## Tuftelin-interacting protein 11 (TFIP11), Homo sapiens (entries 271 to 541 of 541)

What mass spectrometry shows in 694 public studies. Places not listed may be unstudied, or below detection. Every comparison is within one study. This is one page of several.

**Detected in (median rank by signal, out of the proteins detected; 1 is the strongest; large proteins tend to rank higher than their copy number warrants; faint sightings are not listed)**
glioma stem cells; rank 3500 of 8500 (2 studies, 3100 to 3900)
peripheral blood mononuclear cells; rank 2900 of 5900 (3 studies, 2000 to 3500)
NT2-D1 cells; rank 2600 of 4800 (1 study)
PNT1A cells; rank 2800 of 5300 (1 study)
pericytes; rank 3100 of 6500 (1 study)
HMC3 cells; rank 3400 of 8100 (2 studies, 2400 to 4500)
keratinocytes; rank 2500 of 4200 (1 study)
peripheral blood leukemia cells; rank 2900 of 5600 (3 studies, 2600 to 2900)
HCT-15 cells; rank 2900 of 5900 (2 studies, 2400 to 3400)
MRC-5 cells (Homo sapiens with Simian adenovirus Y25 with Severe acute respiratory syndrome coronavirus 2); rank 2900 of 5900 (1 study)
CD34+ hematopoietic stem/progenitor cells; rank 3200 of 7000 (1 study)
OPM-2 cells; rank 3500 of 8100 (1 study)
skeletal muscle; rank 2700 of 5100 (1 study)
VCaP cells; rank 3100 of 6300 (2 studies, 2700 to 3400)
kidney; rank 3100 of 6400 (1 study)
spleen; rank 2200 of 3200 (1 study)
iPSC-derived astrocytes (Homo sapiens with JC polyomavirus); rank 3400 of 7600 (1 study)
Mono-Mac-6 cells; rank 3000 of 6000 (1 study)
BE(2)-C cells; rank 2900 of 5400 (2 studies, 2200 to 3600)
luminal progenitor cells; rank 3000 of 5800 (1 study)
iPSC-derived endothelial cells; rank 3200 of 6700 (1 study)
LNCaP cells; rank 3100 of 6400 (4 studies, 2500 to 3400)
LS174T cells; rank 3000 of 6000 (1 study)
Ramos cells; rank 2900 of 5500 (4 studies, 2700 to 4000)
neurons; rank 3000 of 5800 (1 study)
astrocytes (Homo sapiens with Human immunodeficiency virus 1 with Severe acute respiratory syndrome coronavirus 2); rank 2900 of 5600 (1 study)
gastric cancer cell lines; rank 3400 of 7500 (1 study)
fibroblasts; rank 3400 of 7300 (3 studies, 1800 to 4000)
OMM2.5 cells; rank 2300 of 3400 (1 study)
PANC-1 cells; rank 3400 of 7200 (4 studies, 1500 to 4200)
breast tumor; rank 2700 of 4700 (4 studies, 2200 to 3000)
astrocytes (Homo sapiens with Severe acute respiratory syndrome coronavirus 2); rank 3000 of 5600 (1 study)
MV4-11 cells; rank 3300 of 6700 (5 studies, 2400 to 3900)
mesenchymal stem cells; rank 3300 of 6900 (2 studies, 2900 to 3700)
breast; rank 3000 of 5900 (1 study)
prostate cancer organoids; rank 3400 of 7100 (1 study)
monocyte-derived mature dendritic cells (Homo sapiens with Human alphaherpesvirus 1); rank 2500 of 3900 (1 study)
pluripotent stem cells; rank 3000 of 5600 (1 study)
low-grade serous ovarian cancer cells; rank 2300 of 3400 (1 study)
double-positive cells; rank 3000 of 5800 (1 study)
cerebral organoids; rank 3300 of 6800 (5 studies, 2600 to 4200)
Caco-2 cells; rank 2900 of 5200 (5 studies, 2200 to 3700)
esophagus; rank 3100 of 5800 (3 studies, 1500 to 3800)
iPSC-derived macrophages; rank 3400 of 7200 (2 studies, 3000 to 3900)
A549 cells (Homo sapiens with Influenza A virus); rank 3800 of 8800 (2 studies, 2900 to 4700)
kidney tubulointerstitium; rank 3300 of 6800 (1 study)
LM3 cells; rank 2900 of 5300 (1 study)
MRC-5 cells; rank 3100 of 5900 (1 study)
colorectal cancer organoids; rank 3200 of 6300 (2 studies, 2300 to 4100)
H441 cells; rank 3600 of 7700 (2 studies, 2900 to 4300)
patient-derived glioblastoma cells; rank 2600 of 4100 (1 study)
placenta barrier model; rank 3400 of 7000 (1 study)
exocrine pancreas; rank 3300 of 6700 (1 study)
pericytes (Homo sapiens with Human immunodeficiency virus 1 with Severe acute respiratory syndrome coronavirus 2); rank 3300 of 6500 (1 study)
T cells; rank 2800 of 4700 (2 studies, 2100 to 3500)
pericytes (Homo sapiens with Severe acute respiratory syndrome coronavirus 2); rank 3300 of 6500 (1 study)
THP-1 macrophages; rank 3100 of 5600 (3 studies, 1200 to 3400)
KM12SM cells; rank 3400 of 6700 (1 study)
PEO1 cells; rank 3300 of 6300 (1 study)
LOUCY cells; rank 2500 of 3600 (1 study)
colon organoids; rank 3600 of 7500 (1 study)
urothelial tumoroids; rank 2500 of 3800 (1 study)
A549-ACE2 cells (Homo sapiens with Severe acute respiratory syndrome-related coronavirus); rank 3100 of 5700 (1 study)
H9 embryonic stem cells; rank 2800 of 4600 (1 study)
pluripotent stem cell-derived neurons; rank 2700 of 4100 (1 study)
trophoblast stem cells; rank 3000 of 5200 (2 studies, 2700 to 3300)
granulosa cells; rank 3000 of 5200 (2 studies, 2500 to 3500)
cortical organoids; rank 3100 of 5400 (2 studies, 3000 to 3200)
iPSC-derived astrocytes; rank 3500 of 6900 (3 studies, 3300 to 4200)
HUVEC-CS cells; rank 3200 of 5900 (1 study)
iPSC-derived cardiomyocyte differentiation culture; rank 2800 of 4400 (1 study)
pancreatic tumor; rank 3800 of 8200 (2 studies, 3100 to 4500)
liver; rank 3400 of 6600 (2 studies, 2100 to 4700)
A549 cells; rank 3600 of 7100 (18 studies, middle half 3000 to 3800)
lung tumor; rank 3500 of 6800 (2 studies, 2500 to 4500)
MelJuSo cells; rank 3500 of 6700 (1 study)
liver sinusoidal endothelial cells; rank 3500 of 6800 (1 study)
DKFZ-BT40 cells; rank 3200 of 5600 (1 study)
lung adenocarcinoma cells; rank 3600 of 7100 (2 studies, 1800 to 5400)
HUVEC; rank 3700 of 7500 (4 studies, 3200 to 4000)
A431 cells; rank 3800 of 8000 (2 studies, 3100 to 4500)
SK-MEL-147 cells; rank 3800 of 8000 (1 study)
H4 cells; rank 3100 of 5100 (1 study)
NCI-H1975 cells; rank 3800 of 7900 (1 study)
KM12C cells; rank 3600 of 6800 (1 study)
foreskin fibroblasts; rank 3700 of 7200 (1 study)
colorectal tumor; rank 3900 of 8000 (2 studies, 2400 to 5300)
iPSC-derived neurons; rank 3900 of 8100 (3 studies, 1700 to 4700)
umbilical vein endothelial cells; rank 3300 of 5900 (3 studies, 1600 to 3800)
pancreatic stroma; rank 3200 of 5300 (1 study)
melanoma; rank 3800 of 7400 (2 studies, 3600 to 3900)
AML cells; rank 3400 of 6000 (3 studies, 2600 to 3600)
prostate cancer cells; rank 4000 of 8400 (2 studies, 3900 to 4200)
A1847 cells; rank 2900 of 4400 (1 study)
colorectal adenoma; rank 3200 of 5200 (2 studies, 3100 to 3300)
synovial membrane; rank 3700 of 7000 (1 study)
telencephalic organoids; rank 3400 of 5900 (1 study)
iPSC-derived microglia; rank 3600 of 6700 (2 studies, 2900 to 4400)
brain endothelial cells; rank 4100 of 8500 (1 study)
aortic endothelial cells; rank 4100 of 8600 (1 study)
MD55A3 cells; rank 3900 of 7700 (1 study)
pancreatic islets; rank 3700 of 6900 (1 study)
skin fibroblasts; rank 3800 of 7300 (2 studies, 3500 to 4100)
EBC-1 cells; rank 3200 of 5000 (2 studies, 1700 to 4600)
LGG275 astrocytoma cells; rank 3300 of 5300 (1 study)
U251 cells; rank 3700 of 6600 (2 studies, 3100 to 4200)
LPS141 cells; rank 3700 of 6600 (1 study)
AC16 cells; rank 3600 of 6500 (2 studies, 3400 to 3900)
HFF-1 cells; rank 3800 of 7200 (2 studies, 2400 to 5300)
AGS cells; rank 3600 of 6500 (2 studies, 3600 to 3700)
HEL cells; rank 3400 of 5500 (1 study)
organotypic epidermis; rank 3700 of 6700 (1 study)
colon goblet cells; rank 3700 of 6800 (1 study)
A549 cells (Homo sapiens with Human adenovirus C serotype 5); rank 3400 of 5600 (1 study)
bladder cancer cell lines; rank 3200 of 4900 (1 study)
mammary xenograft tumor (Homo sapiens with Mus musculus); rank 4200 of 8100 (1 study)
HEK293A cells; rank 3000 of 4400 (1 study)
metastatic pancreatic ductal adenocarcinoma tumor; rank 3900 of 7000 (1 study)
fibroblasts (Homo sapiens with Murine respirovirus); rank 4000 of 7300 (1 study)
NCI-H292 cells; rank 3600 of 6000 (1 study)
SK-N-SH cells (Homo sapiens with Severe acute respiratory syndrome coronavirus 2); rank 3200 of 4600 (1 study)
EA.hy926 cells; rank 4200 of 7900 (2 studies, 3900 to 4400)
BJ-5ta cells; rank 3800 of 6400 (1 study)
HFFF2 cells; rank 3900 of 6700 (1 study)
transplanted colon organoids; rank 3300 of 4700 (1 study)
DKFZ-BT66 cells; rank 3600 of 5700 (1 study)
kidney endothelial cells; rank 4400 of 8500 (1 study)
kidney cortex; rank 3800 of 6200 (1 study)
SNU-387 cells; rank 3800 of 6300 (2 studies, 3400 to 4200)
endothelial colony forming cells; rank 4400 of 8300 (1 study)
hTERT RPE-1 cells; rank 4300 of 7800 (2 studies, 3500 to 5000)
U-87 MG cells; rank 4300 of 7900 (2 studies, 4100 to 4500)
THP-1 cells (Homo sapiens with Semliki Forest virus); rank 3400 of 4900 (1 study)
choroid plexus organoids; rank 3800 of 6300 (1 study)
craniopharyngioma; rank 3500 of 5300 (1 study)
valve interstitial cells; rank 4200 of 7600 (1 study)
hepatocytes; rank 3500 of 5200 (1 study)
Ewing sarcoma cells; rank 4200 of 7300 (1 study)
pleura; rank 3600 of 5500 (1 study)
lung endothelial cells; rank 4500 of 8500 (1 study)
iPSC-derived midbrain progenitor cells; rank 4000 of 6700 (1 study)
liver endothelial cells; rank 4600 of 8400 (1 study)
brain microvascular endothelial cells; rank 4100 of 6500 (2 studies, 3700 to 4500)
dermal fibroblasts; rank 4100 of 6400 (3 studies, 3900 to 5100)
blood outgrowth endothelial cells; rank 4600 of 8300 (1 study)
cardiac endothelial cells; rank 4700 of 8400 (1 study)
vertebra bone marrow; rank 3700 of 5400 (1 study)
cerebral cortex; rank 3800 of 5600 (1 study)
pancreatic neuroendocrine neoplasm; rank 4300 of 7000 (1 study)
intestinal organoid monolayers (Homo sapiens with microbial community); rank 4100 of 6300 (1 study)
BLM cells; rank 4600 of 7700 (1 study)
EGI-1 cells; rank 4000 of 5800 (1 study)
retinal pigment epithelium; rank 4500 of 7100 (1 study)
liver metastasis; rank 4500 of 7000 (1 study)
LX-2 cells; rank 4600 of 7300 (2 studies, 4400 to 4800)
cholangiocytes; rank 4700 of 7500 (1 study)
cultured adipocytes; rank 4200 of 6000 (1 study)
jejunal enterocytes; rank 4300 of 6200 (1 study)
microglia; rank 4900 of 7200 (1 study)
prefrontal cortex; rank 5500 of 8500 (1 study)

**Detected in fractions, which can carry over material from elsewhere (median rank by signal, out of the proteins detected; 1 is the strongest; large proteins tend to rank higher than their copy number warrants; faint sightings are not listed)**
HEK293 cells, chromatin; rank 440 of 4500 (1 study)
virions (Zaire ebolavirus with Homo sapiens); rank 390 of 3300 (1 study)
RPE1 cells, chromatin; rank 580 of 4600 (1 study)
Huh7 cells, nucleus; rank 610 of 4200 (1 study)
HAP1 cells, nucleus; rank 540 of 2400 (1 study)
HCT116 cells, nucleus; rank 590 of 2700 (3 studies, 430 to 1200)
HEK293F cells, nucleus; rank 860 of 5100 (1 study)
SHEP21N cells, membranes; rank 800 of 3200 (1 study)
fibroblasts, nucleus; rank 1200 of 6600 (1 study)
fibroblasts, nucleus (Homo sapiens with Murine respirovirus); rank 1200 of 6600 (1 study)
KBM-7 cells, chromatin; rank 910 of 3200 (1 study)
K562 cells, NP-40-soluble fraction; rank 1400 of 5400 (1 study)
foreskin fibroblasts, nucleus; rank 1300 of 4500 (1 study)
naive pluripotent stem cells, chromatin; rank 1500 of 5600 (1 study)
HBEC34-KT cells, culture medium; rank 1500 of 5000 (1 study)

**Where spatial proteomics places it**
nucleus; U2OS cells, NCI-H2009 cells, NCI-H727 cells, Flp-In 293 cells, HEK293 cells, iNeurons, CFBE41o- cells
nucleus, including speckles; HCC827 cells, MCF7 cells, NCI-H322 cells

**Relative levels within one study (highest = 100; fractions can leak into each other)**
embryoid bodies 100, induced pluripotent stem cells 72, foreskin fibroblasts 48
Kasumi-1 cells 100, UT-7 cells 96, HEL92.1.7 cells 94, SIG-M5 cells 93, down to Mono-Mac-6 cells 45
HEK293T cells 100, HCT116 cells 72, U2OS cells 67, RPE1 cells 45
PLC/PRF/5 cells 100, Hep3B cells 96, HuH-1 cells 96, HLF cells 89, down to SNU-387 cells 44
Jurkat cells 100, LPS141 cells 88, K562 cells 84, NCI-H2030 cells 80, down to BLM cells 46
PANC-1 cells 100, SW1990 cells 47, MIA PaCa-2 cells 45, Panc 10.05 cells 41, down to HPAC cells 37

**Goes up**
embryoid bodies differentiated from human hi12 iPSCs vs human hi12 induced pluripotent stem cells; embryoid bodies vs iPSCs: 1.3× (n=3)
crude chromatin fraction of human HEK293 cells; heat shock vs control: 2.5× (n=3)
crude chromatin fraction of human HEK293 cells; heat shock followed by recovery vs control: 2.2× (n=3)
human HFF-1 foreskin fibroblasts; HCMV infection (72 h) vs mock, in wild-type cells: 1.7× (n=4)
human HFFF-TERT fibroblasts; MG132 (from 2 h after infection) vs no MG132, in vaccinia virus infection at 12 h: 1.4× (n=3)
human HT-29 colorectal adenocarcinoma cells; 50 µM mitragynine (24 h) vs DMSO vehicle: 1.9× (n=5)
human induced pluripotent stem cells 201B7 vs human dermal fibroblasts HDF1388 in culture; iPSC 201B7 vs parental dermal fibroblasts: 2.3× (n=3)
liver tissue from patients with hepatocellular carcinoma; hepatocellular carcinoma tumor vs adjacent non-tumor tissue: 3.6× (n=124)
human MDA-MB-435 cells; CPYPP (10 µM, 24 h) vs untreated: 1.7× (n=2)

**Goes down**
primary B cells isolated from human peripheral blood and cultured; EBV infection (7 days) vs uninfected: 1.4× (n=3)
primary B cells isolated from human peripheral blood and cultured; EBV infection (14 days) vs uninfected: 1.4× (n=3)
primary B cells isolated from human peripheral blood and cultured; EBV infection (28 days) vs uninfected: 1.6× (n=3)
human cerebral organoids derived from stem cells; day 70 vs day 0 of differentiation: 1.4× (n=4)
human cerebral organoids derived from stem cells; day 120 vs day 0 of differentiation: 1.5× (n=4)
10-week cortical organoids differentiated from human induced pluripotent stem cells vs human induced pluripotent stem cells (UCLiOO017-A-1 line); cortical organoids (BrainPhys medium) vs undifferentiated iPSCs: 1.8× (n=3)
human HEK293T cells; cysteine-free medium vs complete medium (24 h): 1.7× (n=4)
proliferative early-passage human IMR90 lung fibroblasts; Inflachromene (5 days) vs untreated: 1.5× (n=3)
H9 human embryonic stem cells differentiating into induced neurons by NGN2 induction; day 1 vs day 0 of neuronal differentiation: 1.4× (n=2)
human iPSC-derived cardiomyocytes; day 60 vs day 5 of maturation, wild type: 2.5× (n=3)
human KOLF2.1J iPSCs differentiated into neurons in culture; day 14 of neuronal differentiation vs undifferentiated iPSCs: 1.6× (n=5)
human KOLF2.1J iPSCs differentiated into neurons in culture; day 21 of neuronal differentiation vs undifferentiated iPSCs: 1.7× (n=5)
human KOLF2.1J iPSCs differentiated into neurons in culture; day 28 of neuronal differentiation vs undifferentiated iPSCs: 2.3× (n=5)
human NGN3-inducible iPSC-derived neurons (NGN3m line) differentiated in culture; day 5 vs day 3 of doxycycline-induced NGN3 differentiation: 1.6× (n=3)
human Ff-I01 iPSCs differentiated into hepatocyte-like cells in 2D culture; day 17 of differentiation vs day 0 iPSCs: 1.5× (n=2)
human Ff-I01 iPSCs differentiated into hepatocyte-like cells in 2D culture; day 21 of differentiation vs day 0 iPSCs: 1.6× (n=3)
human jejunal enteroids derived from adult stem cells; apical-out suspension culture vs Matrigel culture, both in differentiation medium for 6 days: 2× (n=4)
NP-40-soluble proteins of human K562 cells; heat shock (0 h recovery) vs mock shock: 1.6× (n=3)
NP-40-soluble proteins of human K562 cells; heat shock (1 h recovery) vs mock shock: 1.7× (n=3)
NP-40-soluble proteins of human K562 cells; heat shock (2 h recovery) vs mock shock: 1.6× (n=3)
NP-40-soluble proteins of human K562 cells; heat shock (3 h recovery) vs mock shock: 1.5× (n=3)
human LNCaP prostate cancer cells vs human RWPE-1 benign prostate epithelial cells; LNCaP prostate cancer cells vs benign RWPE-1 cells, both in MEM: 1.5× (n=3)
human MDA-MB-231 breast cancer cells; palbociclib (7 days) vs DMSO, in serum-containing medium: 1.6× (n=2)
human MDA-MB-231 breast cancer cells; palbociclib (7 days) vs DMSO, serum-free medium for the last 24 h: 1.5× (n=3)
human ReNcell neural stem cells differentiated into neurons; day 8 vs day 0 of neuronal induction, 2D culture: 1.4× (n=2)
human ReNcell neural stem cells differentiated into neurons; day 18 vs day 0 of neuronal induction, 2D culture: 1.5× (n=2)
human RPE1 cells arrested in G1 with palbociclib; palbociclib alone (enlarged) vs palbociclib plus Torin1 for 6 days: 1.3× (n=3)
human WI-38 fibroblast cells; aging vs control: 1.6×

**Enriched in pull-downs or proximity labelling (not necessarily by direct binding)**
streptavidin pull-downs of biotinylated proteins from human AD-293 cells transiently expressing BirA* fusions, grown with biotin; BirA*-TLK2 pull-down vs BirA* alone: 5.9× (n=9)
immunoprecipitates from cultured human cells carrying a control Renilla sgRNA; DHX15 pull-down vs control IgG: 170× (n=3)
streptavidin BioID pull-downs from human HEK293 T-REx Flp-In cells; BirA*-METTL3 (N-terminal) pull-down vs BirA* alone: 2.2× (n=4)
streptavidin BioID pull-downs from human HEK293 T-REx Flp-In cells; BirA*-METTL3 (N-terminal) pull-down vs NLS-BirA*: 2.5× (n=4)
BioID proximity-labeling pull-downs from human Flp-In T-REx 293 cells; BirA-ADAR1 p110 vs BirA-GFP, untreated: quantified only in p110 untreated (n=3)
BioID proximity-labeling pull-downs from human Flp-In T-REx 293 cells; BirA-ADAR1 p110 EAA mutant vs BirA-GFP, untreated: quantified only in p110 EAA untreated (n=3)
Sec61b pull-downs from human HEK293 cells; wild-type Sec61b pull-down vs control pull-down: 3.4× (n=2)
Sec61b pull-downs from human HEK293 cells; wild-type Sec61b pull-down with ER stress-inducing drug vs control pull-down: 3.5× (n=2)
anti-HA pull-downs from human HEK293 cells; P44L HA-N-MYC pull-down vs control pull-down: 2.3× (n=2)
streptavidin pull-downs of biotinylated proteins from human HEK293 Flp-In T-REx cells expressing FLAG-TurboID constructs; full-length RNPS1-TurboID vs NLS-TurboID control: 7× (n=4)
streptavidin pull-downs of biotinylated proteins from human HEK293 Flp-In T-REx cells expressing FLAG-TurboID constructs; RNPS1 C-terminal deletion-TurboID vs NLS-TurboID control: 2.7× (n=4)
streptavidin pull-downs of biotinylated proteins from human HEK293 Flp-In T-REx cells expressing Myc-UltraID constructs; full-length RNPS1-UltraID vs NLS-UltraID control: 7.6× (n=4)
streptavidin pull-downs from human HEK293 cells; BirA*Flag-tLT330 pull-down vs BirA*Flag alone: 3.8× (n=3)
streptavidin pull-downs from human HEK293 cells; tLT330-BirA*Flag pull-down vs BirA*Flag alone: 4.2× (n=3)
anti-GFP co-IPs from human HEK293T cells expressing eGFP-tagged proteins; P525L eGFP-FUS co-IP vs FLAG-eGFP control co-IP: quantified only in P525L FUS (n=3)
anti-GFP chromatin pull-downs from human HEK293T cells with doxycycline-induced GFP-tagged protein; ZBTB7A-GFP pull-down vs GFP alone: quantified only in ZBTB7A-GFP (n=2)
streptavidin pull-downs from human HEK293T cells expressing TurboID, treated with biotin; TurboID-FOXQ1 pull-down vs TurboID alone: 7.3× (n=4)
streptavidin pull-downs from human HEK293T (Flp-In T-REx 293) cells with tetracycline-induced expression of the biotin ligase BirA*, grown with biotin; PSMA4-BirA* pull-down vs BirA* alone: 2.8× (n=4)
Strep/FLAG-tag pull-downs from human HEK293T cells; LCA5 pull-down vs RAF1 control pull-down, in TTC30A/B double knockout cells: 4.2× (n=4)
streptavidin pull-downs from human 293T cells expressing TurboID; TurboID-FOXN4 pull-down vs TurboID alone: 4.7× (n=3)
anti-GFP pull-downs from human HEK293T cells expressing EGFP-RBM10 vs anti-GFP pull-downs from human HEK293T cells expressing EGFP; EGFP-RBM10 pull-down vs EGFP alone, both untreated: quantified only in RBM10 untreated (n=3)
streptavidin pull-downs of biotinylated proteins from live human HEK293T cells expressing APEX2 constructs; APEX2-lamin A fusion vs free APEX2: 2.1× (n=4)
streptavidin bead pull-downs from lysate of human INA-6 myeloma cells; probe BG135 pull-down vs control beads: quantified only in probe BG135 (n=3)
anti-GFP pull-downs from human MDA-MB-231 cells expressing SRSF7-GFP vs anti-GFP pull-downs from human MDA-MB-231 cells expressing GFP; SRSF7-GFP pull-down vs GFP alone, both with DMSO-free untreated cells: quantified only in SRSF7-GFP DMSO (n=4)
pull-downs from nuclear and chromatin lysates of human THP-1 cells; CDK11 pull-down vs rabbit IgG, DMSO-treated cells: quantified only in CDK11 DMSO (n=3)
pull-downs from nuclear and chromatin lysates of human THP-1 cells; CDK11 pull-down vs rabbit IgG, OTS964-treated cells: quantified only in CDK11 OTS964 (n=3)
BioID proximity-labelled proteins from human T-REx HEK293 cells; NS5 BioID vs negative control: 8.2× (n=4)
streptavidin pull-downs from human U2OS cells expressing myc-BirA* constructs; myc-BirA*-TLE1 proximity labelling vs myc-BirA* alone: 3.4× (n=2)
streptavidin pull-downs from human U2OS cells expressing myc-BirA* constructs; myc-BirA*-TLE3 proximity labelling vs myc-BirA* alone: 4.5× (n=2)

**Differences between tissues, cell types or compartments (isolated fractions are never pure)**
Homo sapiens; cancer-associated fibroblasts vs cancer cell lines: 1.7× lower (n=3)
Homo sapiens CD4+ T cells; nucleus vs cytosol, resting cells: 3.4× higher (n=3)
Homo sapiens cultured cells; nucleus vs cytoplasm in mock-infected cells: 13× higher (n=4)
Homo sapiens; fibroblasts vs iPSCs: 1.5× lower (n=3)
Homo sapiens foreskin fibroblasts; nuclear vs cytoplasmic fraction, mock-infected: 3.6× higher (n=3)
Homo sapiens HEK293F cells; nuclear fraction vs cytoplasmic fraction: 11× higher (n=4)
Homo sapiens; HUVECs vs iPSCs: 2.3× lower (n=3)
Homo sapiens; RKO cells vs iPSCs: 1.3× higher (n=3)

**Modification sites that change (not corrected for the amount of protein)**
K86 acetylation (Q9UBB9): human HAP1 cells; MS-275 (3 µM, 24 h) vs untreated: 1.3× lower (n=3)
S2 phosphorylation (Q9UBB9): human HCT116 cells; Salmonella infection for 2 h vs 30 min: 1.7× higher (n=3)
S210 phosphorylation (Q9UBB9): human Jurkat T cells; activation for 15 min vs unstimulated: 3.9× higher (n=3)
S210 phosphorylation (Q9UBB9): human Jurkat T cells; activation for 6 h vs unstimulated: 5.1× higher (n=3)
S210 phosphorylation (Q9UBB9): human Jurkat T cells; activation for 18 h vs unstimulated: 5× higher (n=3)
S59 phosphorylation (Q9UBB9): human HMEC-1 microvascular endothelial cells; cardiac progenitor cell EVs (30 min) vs PBS: 1.5× lower (n=3)
S59 phosphorylation (Q9UBB9): human Jurkat T cells; activation for 6 h vs unstimulated: 1.8× lower (n=3)
S59 phosphorylation (Q9UBB9): human retinal pigment epithelial cells; okadaic acid vs untreated: 1.4× lower (n=3)
S59 phosphorylation (Q9UBB9): differentiated human SGBS adipocytes at day 12 vs human SGBS preadipocytes; differentiated adipocytes (solvent) vs preadipocytes: 1.6× higher (n=4)
S98 phosphorylation (Q9UBB9): human 59M ovarian cancer cells; CT45 siRNA vs control siRNA, untreated: 1.7× lower (n=4)
S98 phosphorylation (Q9UBB9): human 59M ovarian cancer cells; CT45 siRNA vs control siRNA, carboplatin: 1.7× lower (n=4)
S98 phosphorylation (Q9UBB9): human Jurkat T cells; activation for 6 h vs unstimulated: 1.7× lower (n=3)
S98 phosphorylation (Q9UBB9): human retinal pigment epithelial cells; okadaic acid vs untreated: 1.5× lower (n=3)